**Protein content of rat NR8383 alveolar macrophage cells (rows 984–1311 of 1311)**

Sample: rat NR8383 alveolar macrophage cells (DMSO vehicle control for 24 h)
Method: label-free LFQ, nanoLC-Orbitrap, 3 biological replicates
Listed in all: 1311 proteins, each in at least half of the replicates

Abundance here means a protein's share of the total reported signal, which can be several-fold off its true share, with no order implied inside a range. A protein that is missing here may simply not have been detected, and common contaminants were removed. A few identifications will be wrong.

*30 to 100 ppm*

| gene | protein name |
| --- | --- |
| Aacs | Acetoacetyl-CoA synthetase |
| Abcc5 | ATP-binding cassette sub-family C member 5 |
| Abcd2 | ATP-binding cassette sub-family D member 2 |
| Abcd3 | ATP-binding cassette sub-family D member 3 |
| Abcf3 | ATP-binding cassette sub-family F member 3 |
| Abhd12 | Lysophosphatidylserine lipase ABHD12 |
| Acap2 | Arf-GAP with coiled-coil, ANK repeat and PH domain-containing protein 2 |
| Acat2 | Acetyl-CoA acetyltransferase, cytosolic |
| Ago2 | Protein argonaute-2 |
| Aip | AH receptor-interacting protein |
| Arf6 | ADP-ribosylation factor 6 |
| Arfgap2 | ADP-ribosylation factor GTPase-activating protein 2 |
| Arhgap27 | Rho GTPase-activating protein 27 |
| Arhgef11 | Rho guanine nucleotide exchange factor 11 |
| Arl11 | ADP-ribosylation factor-like protein 11 |
| Arl3 | ADP-ribosylation factor-like protein 3 |
| Arrb1 | Beta-arrestin-1 |
| Arrdc1 | Arrestin domain-containing protein 1 |
| Atad1 | Outer mitochondrial transmembrane helix translocase |
| Auh | Methylglutaconyl-CoA hydratase, mitochondrial |
| Bag5 | BAG family molecular chaperone regulator 5 |
| Bax | Apoptosis regulator BAX |
| Bpnt1 | 3'(2'),5'-bisphosphate nucleotidase 1 |
| Brcc3 | Lys-63-specific deubiquitinase BRCC36 |
| C1qbp | Complement component 1 Q subcomponent-binding protein, mitochondrial |
| Ca5b | Carbonic anhydrase 5B, mitochondrial |
| Capns1 | Calpain small subunit 1 |
| Ccdc93 | Coiled-coil domain-containing protein 93 |
| Cd2ap | CD2-associated protein |
| Cd59 | CD59 glycoprotein |
| Cdc42bpb | Serine/threonine-protein kinase MRCK beta |
| Cdipt | CDP-diacylglycerol--inositol 3-phosphatidyltransferase |
| Chordc1 | Cysteine and histidine-rich domain-containing protein 1 |
| Clip2 | CAP-Gly domain-containing linker protein 2 |
| Cnp | 2',3'-cyclic-nucleotide 3'-phosphodiesterase |
| Cog6 | Conserved oligomeric Golgi complex subunit 6 |
| Cog7 | Conserved oligomeric Golgi complex subunit 7 |
| Cops2 | COP9 signalosome complex subunit 2 |
| Cops3 | COP9 signalosome complex subunit 3 |
| Cops8 | COP9 signalosome complex subunit 8 |
| Cpne1 | Copine-1 |
| Csnk1g1/Csnk1g2/Csnk1g3 | Casein kinase I isoform gamma-1 |
| Cstf1 | Cleavage stimulation factor subunit 1 |
| Cul3 | Cullin-3 |
| Cyth1/Cyth3/Cyth2 | Cytohesin-1 |
| Daglb | Diacylglycerol lipase-beta |
| Dars2 | Aspartate--tRNA ligase, mitochondrial |
| Dctn4 | Dynactin subunit 4 |
| Ddx21 | Nucleolar RNA helicase 2 |
| Decr1 | 2,4-dienoyl-CoA reductase [(3E)-enoyl-CoA-producing], mitochondrial |
| Decr2 | Peroxisomal 2,4-dienoyl-CoA reductase [(3E)-enoyl-CoA-producing] |
| Dennd11 | DENN domain-containing protein 11 |
| Dohh | Deoxyhypusine hydroxylase |
| Dync1li1 | Cytoplasmic dynein 1 light intermediate chain 1 |
| Eif2b4 | Translation initiation factor eIF2B subunit delta |
| Eif3j | Eukaryotic translation initiation factor 3 subunit J |
| Eif4e | Eukaryotic translation initiation factor 4E |
| Elac2 | Zinc phosphodiesterase ELAC protein 2 |
| Elp1 | Elongator complex protein 1 |
| Elp2 | Elongator complex protein 2 |
| Emb | Embigin |
| Emc3 | ER membrane protein complex subunit 3 |
| Emc8 | ER membrane protein complex subunit 8 |
| Eogt | EGF domain-specific O-linked N-acetylglucosamine transferase |
| Exoc4 | Exocyst complex component 4 |
| Exoc5 | Exocyst complex component 5 |
| F11r | Junctional adhesion molecule A |
| Fah | Fumarylacetoacetase |
| Fam3c | Protein FAM3C |
| Fbxo7 | F-box only protein 7 |
| Fcgr2 | Low affinity immunoglobulin gamma Fc region receptor II |
| Fdps | Farnesyl pyrophosphate synthase |
| Fdxr | NADPH:adrenodoxin oxidoreductase, mitochondrial |
| Fmr1 | Fragile X messenger ribonucleoprotein 1 |
| Frmd8 | FERM domain-containing protein 8 |
| Gls | Glutaminase kidney isoform, mitochondrial |
| Gna13 | Guanine nucleotide-binding protein subunit alpha-13 |
| Gnl1 | Guanine nucleotide-binding protein-like 1 |
| Golga2 | Golgin subfamily A member 2 |
| Golga5 | Golgin subfamily A member 5 |
| Gps1 | COP9 signalosome complex subunit 1 |
| Gripap1 | GRIP1-associated protein 1 |
| Grk2/Grk3 | Beta-adrenergic receptor kinase 1 |
| Gsk3a | Glycogen synthase kinase-3 alpha |
| Gsta3/Gsta5/Gsta2/… | Glutathione S-transferase alpha-3 |
| Gys1 | Glycogen [starch] synthase, muscle |
| Hax1 | HCLS1-associated protein X-1 |
| Hmgcl | Hydroxymethylglutaryl-CoA lyase, mitochondrial |
| Hmox2 | Heme oxygenase 2 |
| Hnrnpc | Heterogeneous nuclear ribonucleoprotein C |
| Hnrnpl | Heterogeneous nuclear ribonucleoprotein L |
| Hspbp1 | Hsp70-binding protein 1 |
| Ikbkg | NF-kappa-B essential modulator |
| Ilf2 | Interleukin enhancer-binding factor 2 |
| Ilf3 | Interleukin enhancer-binding factor 3 |
| Inppl1 | Phosphatidylinositol 3,4,5-trisphosphate 5-phosphatase 2 |
| Ist1 | IST1 homolog |
| Jpt2 | Jupiter microtubule associated homolog 2 |
| Kpna1/Kpna5 | Importin subunit alpha-5 |
| Lgmn | Legumain |
| Lpcat1 | Lysophosphatidylcholine acyltransferase 1 |
| Lpp | Lipoma-preferred partner homolog |
| Lxn | Latexin |
| Mapkapk3 | MAP kinase-activated protein kinase 3 |
| Mavs | Mitochondrial antiviral-signaling protein |
| Mcm6 | DNA replication licensing factor MCM6 |
| Mfge8 | Lactadherin |
| Mfn2 | Mitofusin-2 |
| Mmp9 | Matrix metalloproteinase-9 |
| Mrpl10 | Large ribosomal subunit protein uL10m |
| Mrpl11 | Large ribosomal subunit protein uL11m |
| Mrpl16 | Large ribosomal subunit protein uL16m |
| Mrpl23 | Large ribosomal subunit protein uL23m |
| Mrpl40 | Large ribosomal subunit protein mL40 |
| Mybbp1a | Myb-binding protein 1A |
| Myo1e | Unconventional myosin-Ie |
| Myo5a | Unconventional myosin-Va |
| Myo9b | Unconventional myosin-IXb |
| Nasp | Nuclear autoantigenic sperm protein |
| Nat1 | Arylamine N-acetyltransferase 1 |
| Naxd | ATP-dependent (S)-NAD(P)H-hydrate dehydratase |
| Ncdn | Neurochondrin |
| Ndrg1 | Protein NDRG1 |
| Ndufs2 | NADH dehydrogenase [ubiquinone] iron-sulfur protein 2, mitochondrial |
| Neu1 | Sialidase-1 |
| Nfs1 | Cysteine desulfurase |
| Nlrp3 | NACHT, LRR and PYD domains-containing protein 3 |
| Nme1 | Nucleoside diphosphate kinase A |
| Nrp2 | Neuropilin-2 |
| Nudt19 | Acyl-coenzyme A diphosphatase NUDT19 |
| Nudt3 | Diphosphoinositol polyphosphate phosphohydrolase 1 |
| Nup35 | Nucleoporin NUP35 |
| Oas1a | 2'-5'-oligoadenylate synthase 1A |
| Oasl | 2'-5'-oligoadenylate synthase-like protein 1 |
| Osbpl1a | Oxysterol-binding protein-related protein 1 |
| Pak1 | Serine/threonine-protein kinase PAK 1 |
| Pck1 | Phosphoenolpyruvate carboxykinase, cytosolic [GTP] |
| Pdap1 | 28 kDa heat- and acid-stable phosphoprotein |
| Pdlim7 | PDZ and LIM domain protein 7 |
| Pds5a | Sister chromatid cohesion protein PDS5 homolog A |
| Pex19 | Peroxisomal biogenesis factor 19 |
| Pi4ka | Phosphatidylinositol 4-kinase alpha |
| Pik3r4 | Phosphoinositide 3-kinase regulatory subunit 4 |
| Pitpnm1 | Membrane-associated phosphatidylinositol transfer protein 1 |
| Plcd1 | 1-phosphatidylinositol 4,5-bisphosphate phosphodiesterase delta-1 |
| Plrg1 | Pleiotropic regulator 1 |
| Poglut1 | Protein O-glucosyltransferase 1 |
| Ppid | Peptidyl-prolyl cis-trans isomerase D |
| Ppm1b | Protein phosphatase 1B |
| Ppp1r12a | Protein phosphatase 1 regulatory subunit 12A |
| Prkar1a | cAMP-dependent protein kinase type I-alpha regulatory subunit |
| Prkar2a | cAMP-dependent protein kinase type II-alpha regulatory subunit |
| Prkra | Interferon-inducible double-stranded RNA-dependent protein kinase activator A |
| Prpsap1 | Phosphoribosyl pyrophosphate synthase-associated protein 1 |
| Prrc2a | Protein PRRC2A |
| Psen1 | Presenilin-1 |
| Psmb4 | Proteasome subunit beta type-4 |
| Psmf1 | Proteasome inhibitor PI31 subunit |
| Ptpmt1 | Phosphatidylglycerophosphatase and protein-tyrosine phosphatase 1 |
| Ptpn11 | Tyrosine-protein phosphatase non-receptor type 11 |
| Puf60 | Poly(U)-binding-splicing factor PUF60 |
| Q6AY72 | UPF0449 protein C19orf25 homolog |
| Rab11fip1 | Rab11 family-interacting protein 1 |
| Rab3gap1 | Rab3 GTPase-activating protein catalytic subunit |
| Rab4b | Ras-related protein Rab-4B |
| Rab8a | Ras-related protein Rab-8A |
| Rab8b | Ras-related protein Rab-8B |
| Rabggta | Geranylgeranyl transferase type-2 subunit alpha |
| Rae1 | mRNA export factor |
| Raver1 | Ribonucleoprotein PTB-binding 1 |
| Rbm42 | RNA-binding protein 42 |
| Ric8a | Chaperone Ric-8A |
| Rock2/Rock1 | Rho-associated protein kinase 2 |
| Rpl3 | Large ribosomal subunit protein uL3 |
| Rpl8 | Large ribosomal subunit protein uL2 |
| Rpl9 | Large ribosomal subunit protein uL6 |
| Rps13 | Small ribosomal subunit protein uS15 |
| Rps2 | Small ribosomal subunit protein uS5 |
| Rps7 | Small ribosomal subunit protein eS7 |
| Safb | Scaffold attachment factor B1 |
| Sart1 | U4/U6.U5 tri-snRNP-associated protein 1 |
| Scpep1 | Retinoid-inducible serine carboxypeptidase |
| Sh3glb2 | Endophilin-B2 |
| Siae | Sialate O-acetylesterase |
| Slc15a4 | Solute carrier family 15 member 4 |
| Slc25a1 | Tricarboxylate transport protein, mitochondrial |
| Slc44a1 | Choline transporter-like protein 1 |
| Smarcd2 | SWI/SNF-related matrix-associated actin-dependent regulator of chromatin subfamily D member 2 |
| Smc3 | Structural maintenance of chromosomes protein 3 |
| Snx17 | Sorting nexin-17 |
| Spryd4 | SPRY domain-containing protein 4 |
| Stk24 | Serine/threonine-protein kinase 24 |
| Stk3 | Serine/threonine-protein kinase 3 |
| Strap | Serine-threonine kinase receptor-associated protein |
| Tars2 | Threonine--tRNA ligase, mitochondrial |
| Tbrg4 | FAST kinase domain-containing protein 4 |
| Tcea1 | Transcription elongation factor A protein 1 |
| Thrap3 | Thyroid hormone receptor-associated protein 3 |
| Timm44 | Mitochondrial import inner membrane translocase subunit TIM44 |
| Tmed2 | Transmembrane emp24 domain-containing protein 2 |
| Tmem120a | Transmembrane protein 120A |
| Tmsb4x/Tmsb10 | Thymosin beta-4 |
| Tnfaip8l2 | Tumor necrosis factor alpha-induced protein 8-like protein 2 |
| Tpmt | Thiopurine S-methyltransferase |
| Tpr | Nucleoprotein TPR |
| Trafd1 | TRAF-type zinc finger domain-containing protein 1 |
| Trmt61a | tRNA (adenine(58)-N(1))-methyltransferase catalytic subunit TRMT61A |
| Tuba4a | Tubulin alpha-4A chain |
| Txndc12 | Thioredoxin domain-containing protein 12 |
| Txnrd2 | Thioredoxin reductase 2, mitochondrial |
| Uchl3 | Ubiquitin carboxyl-terminal hydrolase isozyme L3 |
| Ugt1a7 | UDP-glucuronosyltransferase 1A7 |
| Unc119 | Protein unc-119 homolog A |
| Usp10 | Ubiquitin carboxyl-terminal hydrolase 10 |
| Usp7 | Ubiquitin carboxyl-terminal hydrolase 7 |
| Vps29 | Vacuolar protein sorting-associated protein 29 |
| Vps33a | Vacuolar protein sorting-associated protein 33A |
| Vps36 | Vacuolar protein-sorting-associated protein 36 |
| Wdr7 | WD repeat-containing protein 7 |
| Wdr77 | Methylosome protein WDR77 |
| Yipf4 | Protein YIPF4 |
| Ywhab | 14-3-3 protein beta/alpha |
| Zc3hav1 | Zinc finger CCCH-type antiviral protein 1 |

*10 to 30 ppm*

| gene | name |
| --- | --- |
| Acbd3 | Golgi resident protein GCP60 |
| Acot8 | Acyl-coenzyme A thioesterase 8 |
| Acox3 | Peroxisomal acyl-coenzyme A oxidase 3 |
| Akap2 | A-kinase anchor protein 2 |
| Akr7a3 | Aldo-keto reductase family 7 member A3 |
| Ap5b1 | AP-5 complex subunit beta-1 |
| Arfgap3 | ADP-ribosylation factor GTPase-activating protein 3 |
| Atp6v0d2 | V-type proton ATPase subunit d 2 |
| Babam2 | BRISC and BRCA1-A complex member 2 |
| Bud31 | Protein BUD31 homolog |
| Casp3 | Caspase-3 |
| Cdc42 | Cell division control protein 42 homolog |
| Chmp5 | Charged multivesicular body protein 5 |
| Cmas | N-acylneuraminate cytidylyltransferase |
| Commd5 | COMM domain-containing protein 5 |
| Cpt1a | Carnitine O-palmitoyltransferase 1, liver isoform |
| Ctnnbl1 | Beta-catenin-like protein 1 |
| Cul5 | Cullin-5 |
| Cyb5r1 | NADH-cytochrome b5 reductase 1 |
| Dbnl | Drebrin-like protein |
| Ddx59 | Probable ATP-dependent RNA helicase DDX59 |
| Des | Desmin |
| Dhfr | Dihydrofolate reductase |
| Dhodh | Dihydroorotate dehydrogenase (quinone), mitochondrial |
| Dhx30 | ATP-dependent RNA helicase DHX30 |
| Dnmt1 | DNA (cytosine-5)-methyltransferase 1 |
| Eci2 | Enoyl-CoA delta isomerase 2 |
| Eif2d | Eukaryotic translation initiation factor 2D |
| Ephx2 | Bifunctional epoxide hydrolase 2 |
| Fahd1 | Oxaloacetate tautomerase FAHD1, mitochondrial |
| Fkbp8 | Peptidyl-prolyl cis-trans isomerase FKBP8 |
| Fnta | Protein farnesyltransferase/geranylgeranyltransferase type-1 subunit alpha |
| Gale | UDP-glucose 4-epimerase |
| Gne | Bifunctional UDP-N-acetylglucosamine 2-epimerase/N-acetylmannosamine kinase |
| Gnpat | Dihydroxyacetone phosphate acyltransferase |
| Gorasp2 | Golgi reassembly-stacking protein 2 |
| Gtf2b | Transcription initiation factor IIB |
| Hacl1 | 2-hydroxyacyl-CoA lyase 1 |
| Ilkap | Integrin-linked kinase-associated serine/threonine phosphatase 2C |
| Irf2bpl | Probable E3 ubiquitin-protein ligase IRF2BPL |
| Jmjd6 | Bifunctional arginine demethylase and lysyl-hydroxylase JMJD6 |
| Kif1b | Kinesin-like protein KIF1B |
| Klc1 | Kinesin light chain 1 |
| Lonp2 | Lon protease homolog 2, peroxisomal |
| Maoa | Amine oxidase [flavin-containing] A |
| Matr3 | Matrin-3 |
| Mettl26 | Methyltransferase-like 26 |
| Mff | Mitochondrial fission factor |
| Mre11 | Double-strand break repair protein MRE11 |
| Mrps7 | Small ribosomal subunit protein uS7m |
| Mtor | Serine/threonine-protein kinase mTOR |
| Myd88 | Myeloid differentiation primary response protein MyD88 |
| Nae1 | NEDD8-activating enzyme E1 regulatory subunit |
| Ndrg3 | Protein NDRG3 |
| Ngly1 | Peptide-N(4)-(N-acetyl-beta-glucosaminyl)asparagine amidase |
| Npl | N-acetylneuraminate lyase |
| Nutf2 | Nuclear transport factor 2 |
| Ola1 | Obg-like ATPase 1 |
| Pbxip1 | Pre-B-cell leukemia transcription factor-interacting protein 1 |
| Pdp2 | [Pyruvate dehydrogenase [acetyl-transferring]]-phosphatase 2, mitochondrial |
| Pds5b | Sister chromatid cohesion protein PDS5 homolog B |
| Piezo1 | Piezo-type mechanosensitive ion channel component 1 |
| Pld1 | Phospholipase D1 |
| Plod1 | Procollagen-lysine,2-oxoglutarate 5-dioxygenase 1 |
| Ppp4c | Serine/threonine-protein phosphatase 4 catalytic subunit |
| Psma4 | Proteasome subunit alpha type-4 |
| Ptgs1 | Prostaglandin G/H synthase 1 |
| Ptp4a2 | Protein tyrosine phosphatase type IVA 2 |
| Q4G008 | Uncharacterized protein KIAA0930 homolog |
| Rab9a | Ras-related protein Rab-9A |
| Ralgapa2 | Ral GTPase-activating protein subunit alpha-2 |
| Rhot2 | Mitochondrial Rho GTPase 2 |
| Rnf123 | E3 ubiquitin-protein ligase RNF123 |
| Rnf40 | E3 ubiquitin-protein ligase BRE1B |
| Rogdi | Protein rogdi homolog |
| Runx1 | Runt-related transcription factor 1 |
| Rusf1 | RUS family member 1 |
| Scly | Selenocysteine lyase |
| Scyl1 | N-terminal kinase-like protein |
| Sdc4 | Syndecan-4 |
| Shtn1 | Shootin-1 |
| Slc44a2 | Choline transporter-like protein 2 |
| Srgap2 | SLIT-ROBO Rho GTPase-activating protein 2 |
| Ssbp1 | Single-stranded DNA-binding protein, mitochondrial |
| Synrg | Synergin gamma |
| Tmem168 | Transmembrane protein 168 |
| Tsfm | Elongation factor Ts, mitochondrial |
| Uba3 | NEDD8-activating enzyme E1 catalytic subunit |
| Vcpip1 | Deubiquitinating protein VCPIP1 |
| Vkorc1l1 | Vitamin K epoxide reductase complex subunit 1-like protein 1 |
| Vps25 | Vacuolar protein-sorting-associated protein 25 |
| Yrdc | Threonylcarbamoyl-AMP synthase |
| Zfyve26 | Zinc finger FYVE domain-containing protein 26 |

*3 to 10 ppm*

| gene | protein |
| --- | --- |
| Amacr | Alpha-methylacyl-CoA racemase |
| Casp6 | Caspase-6 |
| Dkc1 | H/ACA ribonucleoprotein complex subunit DKC1 |
| Golph3/Golph3l | Golgi phosphoprotein 3 |
| Hsdl1 | Inactive hydroxysteroid dehydrogenase-like protein 1 |
| Ints14 | Integrator complex subunit 14 |
| P4ha1 | Prolyl 4-hydroxylase subunit alpha-1 |
| Rapgef2 | Rap guanine nucleotide exchange factor 2 |
| Serping1 | Plasma protease C1 inhibitor |
| Sil1 | Nucleotide exchange factor SIL1 |
| Slc25a40 | Mitochondrial glutathione transporter SLC25A40 |
| Slc25a51 | Mitochondrial nicotinamide adenine dinucleotide transporter SLC25A51 |